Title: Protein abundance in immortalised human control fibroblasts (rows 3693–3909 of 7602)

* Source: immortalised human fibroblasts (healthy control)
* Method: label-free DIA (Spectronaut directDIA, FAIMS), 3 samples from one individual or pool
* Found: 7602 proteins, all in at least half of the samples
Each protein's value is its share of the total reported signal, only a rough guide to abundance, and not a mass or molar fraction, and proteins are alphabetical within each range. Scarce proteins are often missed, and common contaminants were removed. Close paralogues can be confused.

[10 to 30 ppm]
* AASDHPPT (L-aminoadipate-semialdehyde dehydrogenase-phosphopantetheinyl transferase)
* ABCB7 (Iron-sulfur clusters transporter ABCB7, mitochondrial)
* ACOT8 (Acyl-coenzyme A thioesterase 8)
* ACSF3 (Malonate--CoA ligase ACSF3, mitochondrial)
* ACSL1 (Long-chain-fatty-acid--CoA ligase 1)
* ACVR1 (Activin receptor type-1)
* AGA (N(4)-(beta-N-acetylglucosaminyl)-L-asparaginase)
* AGPAT2 (1-acyl-sn-glycerol-3-phosphate acyltransferase beta)
* AGPAT3 (1-acyl-sn-glycerol-3-phosphate acyltransferase gamma)
* ALG6 (Dolichyl pyrophosphate Man9GlcNAc2 alpha-1,3-glucosyltransferase)
* ALG8 (Dolichyl pyrophosphate Glc1Man9GlcNAc2 alpha-1,3-glucosyltransferase)
* ARL15 (ADP-ribosylation factor-like protein 15)
* ARMT1 (Damage-control phosphatase ARMT1)
* ASAP1 (Arf-GAP with SH3 domain, ANK repeat and PH domain-containing protein 1)
* ASCC1 (Activating signal cointegrator 1 complex subunit 1)
* ASCC2 (Activating signal cointegrator 1 complex subunit 2)
* ATP11C (Phospholipid-transporting ATPase IG)
* B3GALT6 (Beta-1,3-galactosyltransferase 6)
* BAZ2A (Bromodomain adjacent to zinc finger domain protein 2A)
* BOLA3 (BolA-like protein 3)
* BPHL (Serine hydrolase BPHL)
* BRD7 (Bromodomain-containing protein 7)
* BTAF1 (TATA-binding protein-associated factor 172)
* BTN2A1 (Butyrophilin subfamily 2 member A1)
* C2CD5 (C2 domain-containing protein 5)
* CAMSAP1 (Calmodulin-regulated spectrin-associated protein 1)
* CBL (E3 ubiquitin-protein ligase CBL)
* CCDC50 (Coiled-coil domain-containing protein 50)
* CCDC59 (Thyroid transcription factor 1-associated protein 26)
* CDC45 (Cell division control protein 45 homolog)
* CDCA5 (Sororin)
* CELF2 (CUGBP Elav-like family member 2)
* CENPI (Centromere protein I)
* CERCAM (Inactive glycosyltransferase 25 family member 3)
* CLMP (CXADR-like membrane protein)
* CNOT9 (CCR4-NOT transcription complex subunit 9)
* COL16A1 (Collagen alpha-1(XVI) chain)
* COMMD4 (COMM domain-containing protein 4)
* CRELD2 (Protein disulfide isomerase CRELD2)
* CRIPT (Cysteine-rich PDZ-binding protein)
* CTDNEP1 (CTD nuclear envelope phosphatase 1)
* CTSK (Cathepsin K)
* CYTH1 (Cytohesin-1)
* DCTPP1 (dCTP pyrophosphatase 1)
* DCUN1D3 (DCN1-like protein 3)
* DDX55 (ATP-dependent RNA helicase DDX55)
* DIP2B (Disco-interacting protein 2 homolog B)
* DNA2 (DNA replication ATP-dependent helicase/nuclease DNA2)
* DNAJC2 (DnaJ homolog subfamily C member 2)
* DPY30 (Protein dpy-30 homolog)
* EBF1 (Transcription factor COE1)
* ECT2 (Protein ECT2)
* EFL1 (Elongation factor-like GTPase 1)
* EFR3A (Protein EFR3 homolog A)
* EHHADH (Peroxisomal bifunctional enzyme)
* EIF2B2 (Translation initiation factor eIF2B subunit beta)
* ELL (RNA polymerase II elongation factor ELL)
* EPHB4 (Ephrin type-B receptor 4)
* ESCO2 (N-acetyltransferase ESCO2)
* FAM114A2 (Protein FAM114A2)
* FAM234A (Protein FAM234A)
* FHIP2A (FHF complex subunit HOOK interacting protein 2A)
* FILIP1L (Filamin A-interacting protein 1-like)
* FKRP (Ribitol 5-phosphate transferase FKRP)
* FNTA (Protein farnesyltransferase/geranylgeranyltransferase type-1 subunit alpha)
* FOSL2 (Fos-related antigen 2)
* FOXK2 (Forkhead box protein K2)
* FRRS1 (Ferric-chelate reductase 1)
* FYCO1 (FYVE and coiled-coil domain-containing protein 1)
* GAK (Cyclin-G-associated kinase)
* GALNT10 (Polypeptide N-acetylgalactosaminyltransferase 10)
* GALNT16 (Polypeptide N-acetylgalactosaminyltransferase 16)
* GALNT5 (Polypeptide N-acetylgalactosaminyltransferase 5)
* GALNT6 (Polypeptide N-acetylgalactosaminyltransferase 6)
* GATC (Glutamyl-tRNA(Gln) amidotransferase subunit C, mitochondrial)
* GCLM (Glutamate--cysteine ligase regulatory subunit)
* GFRA1 (GDNF family receptor alpha-1)
* GGCT (Gamma-glutamylcyclotransferase)
* GLT8D2 (Glycosyltransferase 8 domain-containing protein 2)
* GPATCH4 (G patch domain-containing protein 4)
* GSDMD (Gasdermin-D)
* GSDME (Gasdermin-E)
* GSTZ1 (Maleylacetoacetate isomerase)
* GTF2A2 (Transcription initiation factor IIA subunit 2)
* GTPBP6 (Putative GTP-binding protein 6)
* H2AC20 (Histone H2A type 2-C)
* HMGA2 (High mobility group protein HMGI-C)
* HSD17B7 (3-keto-steroid reductase/17-beta-hydroxysteroid dehydrogenase 7)
* HSPA14 (Heat shock 70 kDa protein 14)
* IFT56 (Intraflagellar transport protein 56)
* IGFBP7 (Insulin-like growth factor-binding protein 7)
* INPP5F (Phosphatidylinositide phosphatase SAC2)
* INPP5K (Inositol polyphosphate 5-phosphatase K)
* INTS14 (Integrator complex subunit 14)
* INTS4 (Integrator complex subunit 4)
* INTS6 (Integrator complex subunit 6)
* INTS7 (Integrator complex subunit 7)
* INTS9 (Integrator complex subunit 9)
* KEAP1 (Kelch-like ECH-associated protein 1)
* KIF1B (Kinesin-like protein KIF1B)
* KIF20B (Kinesin-like protein KIF20B)
* KMT2A (Histone-lysine N-methyltransferase 2A)
* KNOP1 (Lysine-rich nucleolar protein 1)
* L2HGDH (L-2-hydroxyglutarate dehydrogenase, mitochondrial)
* LPIN2 (Phosphatidate phosphatase LPIN2)
* LSM12 (Protein LSM12)
* MAN1A2 (Mannosyl-oligosaccharide 1,2-alpha-mannosidase IB)
* MANEA (Glycoprotein endo-alpha-1,2-mannosidase)
* MAP4K5 (Mitogen-activated protein kinase kinase kinase kinase 5)
* MAPDA (N6-Methyl-AMP deaminase)
* MAPKAPK2 (MAP kinase-activated protein kinase 2)
* MAPRE2 (Microtubule-associated protein RP/EB family member 2)
* MAU2 (MAU2 chromatid cohesion factor homolog)
* MBD1 (Methyl-CpG-binding domain protein 1)
* MBLAC2 (Acyl-coenzyme A thioesterase MBLAC2)
* MED30 (Mediator of RNA polymerase II transcription subunit 30)
* MED6 (Mediator of RNA polymerase II transcription subunit 6)
* MEN1 (Menin)
* MET (Hepatocyte growth factor receptor)
* MGLL (Monoglyceride lipase)
* MICA (MHC class I polypeptide-related sequence A)
* MIEN1 (Migration and invasion enhancer 1)
* MRPS24 (Small ribosomal subunit protein uS3m)
* MT-ND5 (NADH-ubiquinone oxidoreductase chain 5)
* MYO19 (Unconventional myosin-XIX)
* NDST1 (Bifunctional heparan sulfate N-deacetylase/N-sulfotransferase 1)
* NELFE (Negative elongation factor E)
* NFKB2 (Nuclear factor NF-kappa-B p100 subunit)
* NIT2 (Omega-amidase NIT2)
* NMNAT1 (Nicotinamide/nicotinic acid mononucleotide adenylyltransferase 1)
* NSD3 (Histone-lysine N-methyltransferase NSD3)
* NSL1 (Kinetochore-associated protein NSL1 homolog)
* NT5C3A (Cytosolic 5'-nucleotidase 3A)
* NTPCR (Cancer-related nucleoside-triphosphatase)
* OGFOD3 (2-oxoglutarate and iron-dependent oxygenase domain-containing protein 3)
* ORC4 (Origin recognition complex subunit 4)
* ORMDL2 (ORM1-like protein 2)
* OSGEP (tRNA N6-adenosine threonylcarbamoyltransferase)
* OSTM1 (Osteopetrosis-associated transmembrane protein 1)
* OTUD6B (Deubiquitinase OTUD6B)
* PALS1 (Protein PALS1)
* PASK (PAS domain-containing serine/threonine-protein kinase)
* PATL1 (Protein PAT1 homolog 1)
* PAXBP1 (PAX3- and PAX7-binding protein 1)
* PDF (Peptide deformylase, mitochondrial)
* PEF1 (Peflin)
* PFDN5 (Prefoldin subunit 5)
* PHAX (Phosphorylated adapter RNA export protein)
* PIEZO1 (Piezo-type mechanosensitive ion channel component 1)
* PIH1D1 (PIH1 domain-containing protein 1)
* PIK3C2A (Phosphatidylinositol 4-phosphate 3-kinase C2 domain-containing subunit alpha)
* PLCD1 (1-phosphatidylinositol 4,5-bisphosphate phosphodiesterase delta-1)
* PLEKHA5 (Pleckstrin homology domain-containing family A member 5)
* PNPLA8 (Calcium-independent phospholipase A2-gamma)
* POLD3 (DNA polymerase delta subunit 3)
* POLR3A (DNA-directed RNA polymerase III subunit RPC1)
* POLRMT (DNA-directed RNA polymerase, mitochondrial)
* PPM1B (Protein phosphatase 1B)
* PPM1F (Protein phosphatase 1F)
* PPP1R14B (Protein phosphatase 1 regulatory subunit 14B)
* PRPS2 (Ribose-phosphate pyrophosphokinase 2)
* PTBP3 (Polypyrimidine tract-binding protein 3)
* PTDSS1 (Phosphatidylserine synthase 1)
* PTPN12 (Tyrosine-protein phosphatase non-receptor type 12)
* PTPN13 (Tyrosine-protein phosphatase non-receptor type 13)
* QRICH1 (Transcriptional regulator QRICH1)
* QTRT1 (Queuine tRNA-ribosyltransferase catalytic subunit 1)
* RABGEF1 (Rab5 GDP/GTP exchange factor)
* RABGGTB (Geranylgeranyl transferase type-2 subunit beta)
* RAF1 (RAF proto-oncogene serine/threonine-protein kinase)
* RBBP6 (E3 ubiquitin-protein ligase RBBP6)
* REEP4 (Receptor expression-enhancing protein 4)
* RETREG2 (Reticulophagy regulator 2)
* RPP38 (Ribonuclease P protein subunit p38)
* SAMD1 (Sterile alpha motif domain-containing protein 1)
* SEC16A (Protein transport protein Sec16A)
* SETD1A (Histone-lysine N-methyltransferase SETD1A)
* SGCB (Beta-sarcoglycan)
* SH3GLB2 (Endophilin-B2)
* SKIC2 (Superkiller complex protein 2)
* SKP2 (S-phase kinase-associated protein 2)
* SLAIN2 (SLAIN motif-containing protein 2)
* SLC17A5 (Sialin)
* SLC25A19 (Mitochondrial thiamine pyrophosphate carrier)
* SLC30A9 (Proton-coupled zinc antiporter SLC30A9, mitochondrial)
* SLC33A1 (Acetyl-coenzyme A transporter 1)
* SLC37A4 (Glucose-6-phosphate exchanger SLC37A4)
* SLC49A4 (Solute carrier family 49 member 4)
* SLC4A7 (Sodium bicarbonate cotransporter 3)
* SPATS2 (Spermatogenesis-associated serine-rich protein 2)
* SRPK2 (SRSF protein kinase 2)
* STAM2 (Signal transducing adapter molecule 2)
* STRIP1 (Striatin-interacting protein 1)
* SYDE1 (Rho GTPase-activating protein SYDE1)
* SYF2 (Pre-mRNA-splicing factor SYF2)
* TAB1 (TGF-beta-activated kinase 1 and MAP3K7-binding protein 1)
* TAF7 (Transcription initiation factor TFIID subunit 7)
* TARS2 (Threonine--tRNA ligase, mitochondrial)
* TCF20 (Transcription factor 20)
* TMEM201 (Transmembrane protein 201)
* TMEM205 (Transmembrane protein 205)
* TMEM245 (Transmembrane protein 245)
* TMEM41B (Transmembrane protein 41B)
* TMUB1 (Transmembrane and ubiquitin-like domain-containing protein 1)
* TNS3 (Tensin-3)
* TTYH3 (Protein tweety homolog 3)
* TXLNG (Gamma-taxilin)
* TXNIP (Thioredoxin-interacting protein)
* UBE2H (Ubiquitin-conjugating enzyme E2 H)
* UCHL3 (Ubiquitin carboxyl-terminal hydrolase isozyme L3)
* UGCG (Ceramide glucosyltransferase)
* USP24 (Ubiquitin carboxyl-terminal hydrolase 24)
* USP28 (Ubiquitin carboxyl-terminal hydrolase 28)
* WDR48 (WD repeat-containing protein 48)
* YTHDC2 (3'-5' RNA helicase YTHDC2)
* ZEB2 (Zinc finger E-box-binding homeobox 2)
* ZMYND11 (Zinc finger MYND domain-containing protein 11)